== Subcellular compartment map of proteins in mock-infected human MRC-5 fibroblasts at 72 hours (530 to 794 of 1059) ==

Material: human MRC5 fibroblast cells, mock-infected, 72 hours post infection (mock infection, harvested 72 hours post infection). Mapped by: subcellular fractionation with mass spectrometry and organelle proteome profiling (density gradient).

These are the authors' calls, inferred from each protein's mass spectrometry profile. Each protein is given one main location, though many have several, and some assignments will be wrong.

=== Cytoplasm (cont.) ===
TSN
TTC1
TUBB
TUBB2A
TUBB6
TWF2
TXN
TXNDC17
TXNL1
TXNRD1
UBA1
UBE2D3	annotated in UniProt as cell membrane and endosome membrane
UBE2K
UBE2L3
UBE2N
UCHL1
UCHL3
UGDH
UGP2
UNC45A
USO1
USP11
USP46
USP47
USP5
USP9X
VASP
VAT1
VBP1
VCL
VCP
VIM
VPS16
VPS29
VPS35
VWA5A
WARS1
WDFY1	annotated in UniProt as early endosome
WDR1
XPNPEP1
XPO1
YAP1
YARS1
YKT6
YWHAB
YWHAE
YWHAG
YWHAH
YWHAQ
YWHAZ
ZDHHC5	annotated in UniProt as cell membrane and synapse
ZW10
ZYX

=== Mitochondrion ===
AARS2
AASS
ABAT
ABCB7
ABHD10
ABHD11
ACAA2
ACAD8
ACAD9
ACADM
ACADS
ACADSB
ACADVL
ACAT1
ACO2
ACOT13
ACOT2
ACSF2
ACSL1
ACSS3
AFG3L2
AGK
AIFM1
AK2
AK3
ALDH18A1
ALDH1B1
ALDH1L2
ALDH2
ALDH4A1
ALDH6A1
ALDH7A1
ALDH9A1	annotated in UniProt as cytoplasm and cytosol
APOO
APOOL
ARMC10
ARMCX1
ARMCX3
ATAD1
ATAD3A
ATP5F1B
ATP5F1C
ATP5F1D
ATP5F1E
ATP5IF1
ATP5ME
ATP5MG
ATP5MK
ATP5PB
ATP5PD
ATP5PF
ATP5PO
BAK1
BANF1	annotated in UniProt as nucleus and chromosome
BCAT2
BCKDHA
BCKDK
BCL2L13
BCS1L
BPHL
C8orf82
CARD19
CARS2
CCDC90B
CHCHD2
CHCHD3
CHCHD6
CLPB
CLPP
CLPX
COA6
COA7
COQ8B
COQ9
CORO7	annotated in UniProt as Golgi and cytoplasmic vesicle
COX20
COX4I1
COX5A
COX5B
COX6B1
COX6C
COX7A1
COX7A2
COX7A2L
COX7C
COX8A
CPOX
CPT2
CRAT
CRYZ	annotated in UniProt as cytoplasm
CS
CYB5R1	annotated in UniProt as membrane
CYC1
D2HGDH
DAP3
DARS2
DBT
DCXR	annotated in UniProt as membrane
DECR1
DHTKD1
DHX30
DIABLO
DLAT
DLD
DLST
DNAJA3
DNAJC11
DNAJC19
DNAJC30
DNLZ
DTYMK
DUT
EARS2
ECH1
ECHS1
ECI1
ECI2
ELAC2
ETFB
ETFDH
ETHE1
EXOG
FAHD1
FAM136A
FAM162A
FASTKD2
FASTKD5
FDX1
FECH
FH
FLAD1
FXN
GADD45GIP1
GATB
GATD3
GCAT
GCSH
GDAP1
GHITM
GK
GLRX5
GLS
GOT2
GPD2
GPT2
GRHPR
GRPEL1
GRSF1
GTPBP10	annotated in UniProt as nucleus and nucleolus
GUF1
GUK1
H1-5	annotated in UniProt as nucleus and chromosome
HADH
HADHA
HADHB
HARS2
HAX1
HCCS
HIBCH
HINT2
HK1
HMGA1	annotated in UniProt as nucleus and chromosome
HMGCL
HNRNPA2B1	annotated in UniProt as nucleus and nucleoplasm
HNRNPA3	annotated in UniProt as nucleus
HNRNPM	annotated in UniProt as nucleus and nucleolus
HP1BP3	annotated in UniProt as nucleus and chromosome
HSD17B10
HSDL1
HSDL2
HSPA9
HSPD1
HSPE1
IARS2
IBA57
IDH2
IDH3A
IDH3B
IDH3G
ISCA2
ISCU
ISOC2	annotated in UniProt as cytoplasm and nucleus
IVD
KGD4
KYAT1	annotated in UniProt as cytoplasm and cytosol
L2HGDH
LACTB
LAP3	annotated in UniProt as cytoplasm
LARS2
LETM1
LMNA	annotated in UniProt as nucleus and nucleoplasm
LONP1
LRPPRC
LYRM1	annotated in UniProt as nucleus
LYRM7
MACROD1	annotated in UniProt as nucleus
MACROH2A1	annotated in UniProt as nucleus and chromosome
MAIP1
MCCC2
MCEE
MCU
MCUB
MDH2
ME2
MECR
MFF
MFN1
MFN2
MGARP
MGST3
MICOS13
MICU1